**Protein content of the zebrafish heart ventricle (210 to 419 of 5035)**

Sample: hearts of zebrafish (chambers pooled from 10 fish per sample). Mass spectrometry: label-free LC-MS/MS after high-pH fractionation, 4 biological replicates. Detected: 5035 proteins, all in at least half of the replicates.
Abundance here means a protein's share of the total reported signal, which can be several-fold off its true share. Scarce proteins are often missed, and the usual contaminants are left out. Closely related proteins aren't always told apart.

ndufa2 (NADH dehydrogenase (ubiquinone) 1 alpha subcomplex, 2): 0.079%; hbba2: 0.078%; vcla (vinculin a): 0.078%; ndufs8a (NADH dehydrogenase (ubiquinone) Fe-S protein 8a): 0.078%; cox7a3 (cytochrome c oxidase subunit VIIa polypeptide 3): 0.077%; calm1a (Calmodulin): 0.076%; prdx2 (peroxiredoxin 2): 0.076%; krt94: 0.076%; LOC553451: 0.075%; pygb (phosphorylase, glycogen): 0.075%; ndrg4 (N-myc downstream regulated gene 4): 0.074%; c3a.2 (complement component c3b): 0.074%; apoa4b.1 (apolipoprotein A-IV): 0.074%; uqcrq (ubiquinol-cytochrome c reductase, complex III subunit VII): 0.073%; mut (methylmalonyl Coenzyme A mutase): 0.073%; cast (calpastatin): 0.071%; vcp (Transitional endoplasmic reticulum ATPase): 0.07%; vdac1 (voltage-dependent anion channel 1): 0.07%; hbaa1 (Hemoglobin subunit alpha): 0.07%; ndufb6 (NADH dehydrogenase (ubiquinone) 1 beta subcomplex, 6): 0.069%; nampta (nicotinamide phosphoribosyltransferase a): 0.069%; mt-co2 (Cytochrome c oxidase subunit 2): 0.069%; acadl (acyl-Coenzyme A dehydrogenase, long chain): 0.069%; atp5j2: 0.069%.
idh3b (isocitrate dehydrogenase 3 (NAD+) beta): 0.068%; atp5e (ATP synthase, H+ transporting, mitochondrial F1 complex, epsilon subunit): 0.067%; cltca (clathrin, heavy polypeptide a (Hc)): 0.065%; adsl (adenylosuccinate lyase): 0.065%; flna (filamin A, alpha (actin binding protein 280)): 0.065%; dync1h1 (dynein, cytoplasmic 1, heavy chain 1): 0.063%; lmnb2 (lamin B2): 0.063%; icn (ictacalcin): 0.063%; USMG5 (up-regulated during skeletal muscle growth 5 homolog (mouse)): 0.063%; fhl1a (four and a half LIM domains 1a): 0.063%; uba1 (ubiquitin-like modifier activating enzyme 1): 0.063%; gatd3 (Glutamine amidotransferase-like class 1 domain-containing protein 3, mitochondrial): 0.062%; bckdha (branched chain keto acid dehydrogenase E1, alpha polypeptide): 0.062%; ugp2a (UDP-glucose pyrophosphorylase 2a): 0.062%; ank3b (ankyrin 3b): 0.062%; obscnb (obscurin, cytoskeletal calmodulin and titin-interacting RhoGEF): 0.061%; cahz (Carbonic anhydrase): 0.061%; gapdhs (glyceraldehyde-3-phosphate dehydrogenase, spermatogenic): 0.061%; hspa5 (heat shock protein 5): 0.059%; xirp1 (Xin actin-binding repeat-containing protein 1): 0.058%; smpx (small muscle protein, X-linked): 0.058%; nipsnap2 (glioblastoma amplified sequence): 0.058%; slmapa (sarcolemma associated protein a): 0.058%; ndufa6 (NADH dehydrogenase (ubiquinone) 1 alpha subcomplex, 6): 0.057%.
gdi2 (GDP dissociation inhibitor 2): 0.057%; serpina1 (serine (or cysteine) proteinase inhibitor, clade A (alpha-1 antiproteinase, antitrypsin), member 1): 0.056%; zgc:162944: 0.056%; cyb5r1 (cytochrome b5 reductase 1): 0.056%; prdx5 (peroxiredoxin 5): 0.056%; synpo2lb (synaptopodin 2-like b): 0.055%; cfl1 (cofilin 1): 0.055%; mvp (major vault protein): 0.055%; CRAT (carnitine O-acetyltransferase): 0.055%; atp1b1a (ATPase, Na+/K+ transporting, beta 1a polypeptide): 0.054%; cox6a2 (cytochrome c oxidase subunit VIa polypeptide 2): 0.054%; nme3 (non-metastatic cells 3, protein expressed in): 0.054%; aldh7a1 (aldehyde dehydrogenase 7 family, member A1): 0.054%; chchd6b (coiled-coil-helix-coiled-coil-helix domain containing 6b): 0.054%; mtch2 (mitochondrial carrier homolog 2): 0.054%; krt18 (Keratin, type I cytoskeletal 18): 0.054%; gstp1 (glutathione S-transferase pi 1): 0.053%; ppiaa (peptidylprolyl isomerase Aa (cyclophilin A)): 0.052%; slc25a4 (solute carrier family 25 (mitochondrial carrier): 0.051%; ndufa7 (NADH dehydrogenase (ubiquinone) 1 alpha subcomplex, 7): 0.051%; SORBS1 (sorbin and SH3 domain containing 1): 0.051%; pfkpb (phosphofructokinase, platelet b): 0.051%; arvcfb (armadillo repeat gene deleted in velocardiofacial syndrome b): 0.051%; tpma (alpha-tropomyosin): 0.05%.
palm2 (paralemmin 2): 0.05%; pgam1a (phosphoglycerate mutase 1a): 0.05%; dbi (diazepam binding inhibitor (GABA receptor modulator, acyl-CoA binding protein)): 0.05%; cdh2 (cadherin 2, neuronal): 0.05%; dhrs4 (dehydrogenase/reductase (SDR family) member 2): 0.049%; LOC564077 (Uncharacterized protein): 0.048%; esyt1b (extended synaptotagmin-like protein 1b): 0.048%; hspb11 (heat shock protein, alpha-crystallin-related, b11): 0.048%; cavin2b (serum deprivation response b): 0.048%; ndufv2 (NADH dehydrogenase (ubiquinone) flavoprotein 2): 0.048%; p4hb (procollagen-proline, 2-oxoglutarate 4-dioxygenase (proline 4-hydroxylase), beta polypeptide): 0.047%; coq8a (Atypical kinase COQ8A, mitochondrial): 0.047%; ENSDARG00000079113 (Uncharacterized protein): 0.046%; eppk1 (epiplakin 1): 0.045%; ndufs6 (NADH dehydrogenase (ubiquinone) Fe-S protein 6): 0.045%; atp5d (ATP synthase, H+ transporting, mitochondrial F1 complex, delta subunit): 0.045%; ndufv3 (NADH dehydrogenase (ubiquinone) flavoprotein 3): 0.045%; ctnnb1 (Catenin beta-1): 0.044%; zgc:113984 (Histone H3.2): 0.044%; pdhx (pyruvate dehydrogenase complex, component X): 0.044%; myh10 (myosin, heavy chain 10, non-muscle): 0.044%; agla (amylo-1, 6-glucosidase, 4-alpha-glucanotransferase a): 0.043%; lamc1 (Laminin subunit gamma-1): 0.043%; apoc1 (apolipoprotein C-I like): 0.043%.
cox7a1 (cytochrome c oxidase subunit VIIa polypeptide 1 (muscle)): 0.043%; tuba8l2 (tubulin, alpha 8 like 2): 0.042%; cthl (cystathionase (cystathionine gamma-lyase), like): 0.042%; clic4 (chloride intracellular channel 4): 0.042%; ryr2b (ryanodine receptor 2b (cardiac)): 0.041%; popdc1 (Popeye domain-containing protein 1): 0.041%; ndufb10 (NADH dehydrogenase (ubiquinone) 1 beta subcomplex, 10): 0.041%; pleca (plectin a): 0.041%; lrpprc (leucine-rich PPR-motif containing): 0.041%; casq2 (calsequestrin 2): 0.041%; cox6b2 (cytochrome c oxidase subunit VIb polypeptide 2): 0.041%; hspb7 (heat shock protein family, alpha-crystallin-related, b7): 0.041%; cp (ceruloplasmin): 0.041%; popdc2 (Popeye domain-containing 2): 0.041%; nppa (natriuretic peptide precursor A): 0.04%; idh3g (isocitrate dehydrogenase 3 (NAD+) gamma): 0.04%; rps3 (ribosomal protein S3): 0.04%; s100a10b (S100 calcium binding protein A10b): 0.04%; hsp90ab1 (Heat shock protein HSP 90-beta): 0.039%; ndufs5 (NADH dehydrogenase (ubiquinone) Fe-S protein 5): 0.039%; a2ml (alpha-2-macroglobulin-like): 0.039%; opa1 (Dynamin-like GTPase OPA1, mitochondrial): 0.039%; pdk4 (pyruvate dehydrogenase kinase, isozyme 4): 0.039%; gsna (gelsolin a): 0.039%.
gcat (glycine C-acetyltransferase): 0.039%; ndufs4 (NADH dehydrogenase (ubiquinone) Fe-S protein 4, (NADH-coenzyme Q reductase)): 0.038%; lama4 (laminin, alpha 4): 0.038%; pdia3 (protein disulfide isomerase family A, member 3): 0.038%; hibch (3-hydroxyisobutyryl-Coenzyme A hydrolase): 0.038%; vmhc (ventricular myosin heavy chain): 0.038%; suclg2 (succinate-CoA ligase, GDP-forming, beta subunit): 0.038%; h1f0 (H1 histone family, member 0): 0.038%; myh9b (myosin, heavy polypeptide 9b, non-muscle): 0.037%; ndufb9 (NADH dehydrogenase (ubiquinone) 1 beta subcomplex, 9): 0.037%; eif5a (Eukaryotic translation initiation factor 5A-1): 0.037%; zgc:56493: 0.036%; mcamb (melanoma cell adhesion molecule b): 0.036%; lmna (lamin A): 0.036%; acadsb (acyl-CoA dehydrogenase, short/branched chain): 0.036%; mcee (methylmalonyl CoA epimerase): 0.035%; acot20 (si:dkey-11e23.4): 0.035%; aldh9a1a (4-trimethylaminobutyraldehyde dehydrogenase A): 0.034%; micos13 (MICOS complex subunit MIC13): 0.034%; tmod1 (tropomodulin 1): 0.034%; prdx6 (peroxiredoxin 6): 0.034%; anxa4 (annexin A4): 0.034%; npepps (aminopeptidase puromycin sensitive): 0.034%; ywhabb (tyrosine 3-monooxygenase/tryptophan 5-monooxygenase activation protein, beta polypeptide b): 0.034%.
atp5ia (ATP synthase, H+ transporting, mitochondrial F0 complex, subunit e, duplicate a): 0.033%; ralba (v-ral simian leukemia viral oncogene homolog Ba (ras related)): 0.033%; fga (fibrinogen alpha chain): 0.033%; apobb.2 (apolipoprotein B, like): 0.033%; adprhl1 (Inactive ADP-ribosyltransferase arh2): 0.032%; khdrbs1a (KH domain containing, RNA binding, signal transduction associated 1a): 0.032%; acss1 (acyl-CoA synthetase short-chain family member 1): 0.032%; gpd1b (glycerol-3-phosphate dehydrogenase 1b): 0.032%; fn1b (fibronectin 1b): 0.032%; park7 (parkinson disease (autosomal recessive, early onset) 7): 0.031%; flncb (filamin C, gamma b (actin binding protein 280)): 0.031%; tnnt2c (troponin T2c, cardiac): 0.031%; arhgdia (Rho GDP dissociation inhibitor (GDI) alpha): 0.031%; smyd1b (SET and MYND domain containing 1b): 0.03%; hmgb2a (high-mobility group box 2a): 0.03%; zgc:85777: 0.03%; ndufa12 (NADH dehydrogenase (ubiquinone) 1 alpha subcomplex, 12): 0.03%; rbp2a (retinol binding protein 2a, cellular): 0.03%; WDR1 (WD repeat domain 1): 0.03%; sfxn3 (sideroflexin 3): 0.03%; anxa1a (annexin A1a): 0.03%; hnrnpa0b (heterogeneous nuclear ribonucleoprotein A0b): 0.03%; dock7 (dedicator of cytokinesis 7): 0.03%; ahcy (S-adenosylhomocysteine hydrolase): 0.029%.
dnm1l (Dynamin-1-like protein): 0.029%; lmo7a (LIM domain only 7a): 0.029%; CRIP2: 0.029%; fundc2 (fun14 domain containing 2): 0.029%; rplp0 (ribosomal protein, large, P0): 0.029%; tln2a (talin 2a): 0.029%; gnb2l1 (Small ribosomal subunit protein RACK1): 0.029%; syncrip (synaptotagmin binding, cytoplasmic RNA interacting protein): 0.029%; ndufs7 (NADH dehydrogenase (ubiquinone) Fe-S protein 7, (NADH-coenzyme Q reductase)): 0.029%; aldh1a2 (aldehyde dehydrogenase 1 family, member A2): 0.028%; crata (carnitine O-acetyltransferase a): 0.028%; anxa11a (annexin A11a): 0.028%; anxa11b (annexin A11b): 0.028%; actn1 (actinin, alpha 1): 0.028%; nexn (nexilin (F actin binding protein)): 0.028%; c1qbp (complement component 1, q subcomponent binding protein): 0.028%; vtg5 (vitellogenin 5): 0.027%; cat (catalase): 0.027%; fgb (fibrinogen, B beta polypeptide): 0.027%; scp2b (sterol carrier protein 2b): 0.027%; acad8 (acyl-Coenzyme A dehydrogenase family, member 8): 0.026%; adssl1 (adenylosuccinate synthase like 1): 0.026%; unc45b (Protein unc-45 homolog B): 0.026%; cirbpb (cold inducible RNA binding protein): 0.026%.
zgc:110843: 0.026%; rpl3 (ribosomal protein L3): 0.026%; chchd6a (MICOS complex subunit mic25a): 0.026%; anxa13 (annexin A13): 0.026%; sod1 (Superoxide dismutase [Cu-Zn]): 0.026%; c9 (complement component 9): 0.025%; lmnb1 (lamin B1): 0.025%; ehbp1 (EH domain binding protein 1): 0.025%; ndufb7 (NADH dehydrogenase (ubiquinone) 1 beta subcomplex, 7): 0.025%; afg3l2 (AFG3 ATPase family gene 3-like 2 (S. cerevisiae)): 0.025%; TST (mercaptopyruvate sulfurtransferase): 0.025%; ppp2r1ba (protein phosphatase 2 (formerly 2A), regulatory subunit A (PR 65), alpha isoform): 0.025%; samm50 (sorting and assembly machinery component 50 homolog (S. cerevisiae)): 0.025%; vtg7 (vitellogenin 7): 0.025%; lgals2a (lectin, galactoside-binding, soluble, 2a): 0.025%; uqcrh (ubiquinol-cytochrome c reductase hinge protein): 0.025%; stip1 (stress-induced-phosphoprotein 1 (Hsp70/Hsp90-organizing protein)): 0.025%; ndrg2 (Protein NDRG2): 0.025%.